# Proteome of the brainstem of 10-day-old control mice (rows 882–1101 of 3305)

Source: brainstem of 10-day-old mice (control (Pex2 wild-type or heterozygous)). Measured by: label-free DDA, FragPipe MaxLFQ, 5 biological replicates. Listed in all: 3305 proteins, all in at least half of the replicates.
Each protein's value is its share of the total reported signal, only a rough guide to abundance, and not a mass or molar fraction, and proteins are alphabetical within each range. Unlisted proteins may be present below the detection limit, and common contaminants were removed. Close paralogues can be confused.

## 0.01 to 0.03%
Aak1; Abcd3; Abi1; Acaa1a; Acad9; Acadm; Acsl6; Adam23; Ahcyl2; Aifm1; Aimp1; Akap12; Akap5; Aldh6a1; Aldh9a1; Ap3b2; Ap3d1; Arpc5l; Arpp19; Atic; Atp6ap1.
Atp6v1g1; Atrx; Blvrb; Bpnt1; Bzw1; Cab39; Cadm2; Camsap3; Caskin1; Casp3; Cd9; Cdipt; Cdv3; Chchd3; Chl1; Ciapin1; Cirbp; Ckap4; Clasp2; Cltb; Cmas.
Cnn3; Cntnap1; Copb1; Copb2; Cox7a2; Cplx2; Cse1l; Csnk2a1; Ctnna2; Ctnnb1; Ctsb; Cttn; Cxadr; Dbnl; Ddt; Ddx1; Ddx17; Ddx6; Decr1; Dlg2; Dst.
Dync1li2; Dynll1; Efhd2; Ehd1; Eif2s1; Eif2s3x; Eif3a; Eif3b; Eif3i; Eif3m; Eif4b; Elavl2; Elavl3; Emc1; Endod1; Ensa; Epm2aip1; Erc1; Erp44; Esd; Farp1.
Fbxo2; Fkbp4; Fkbp8; G3bp2; Gad2; Gak; Gdap1; Ghitm; Gna11; Gnai3; Gng12; Gpd1l; Gps1; Gpx4; Grb2; Gsr; Gsto1; Gyg1; Hars1; Hcn2; Hdgf.
Hdgfl3; Hepacam; Hmga1; Hnrnpdl; Hras; Idh2; Idi1; Igsf8; Impact; Inpp1; Isoc1; Kars1; Kcnj10; Kctd12; Kif2a; Kif5b; Lamp1; Lap3; Letm1; Lgi1; Lmna.
Lrp1; Lrpap1; Lrpprc; Lrrc59; Magoh; Map2k4; Map4k4; Mblac2; Myl6; Naa35; Nans; Napa; Nars1; Naxd; Ncan; Ndufa11; Ndufs5; Nipsnap3b; Npc2; Nrcam; Nt5c.
Nudt3; Oat; Pacs1; Pdap1; Pdhx; Pdxp; Pgm2l1; Pgp; Phpt1; Pld3; Plec; Plpp3; Pnp; Ppm1a; Ppme1; Ppp2r5c; Prepl; Prkar1a; Prpf19; Prps1; Prxl2a.
Psd3; Psmc4; Psmd7; Psmd8; Psme2; Pspc1; Ptges3; Ptpa; Puf60; Pygm; Rab5b; Rap1b; Rap1gds1; Rbbp7; Rcn2; Rida; Rpl22l1; Rras2; Rtcb; Ruvbl1; Samm50.
Scamp3; Sec23a; Septin8; Serpina1b; Sfxn1; Sh3glb2; Slc12a2; Smc1a; Sparcl1; Sptb; Srcin1; Ssr4; Stx1a; Sv2b; Syn3; Thop1; Tln2; Tmem33; Tmx4; Tomm20; Tpd52l2.
Tra2b; Ttr; Ttyh1; Twf1; U2af2; Ube2v1; Ugp2; Usp14; Vcl; Yars1.